**EIF3L Eukaryotic translation initiation factor 3 subunit L, Macaca fascicularis**

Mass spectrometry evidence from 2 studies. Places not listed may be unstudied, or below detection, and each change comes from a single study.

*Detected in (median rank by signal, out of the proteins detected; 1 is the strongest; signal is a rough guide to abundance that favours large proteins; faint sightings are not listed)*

- cerebral cortex  rank 1400 of 5300 (1 study)
- spinal cord  rank 1600 of 5200 (1 study)
- liver  rank 1700 of 4300 (1 study)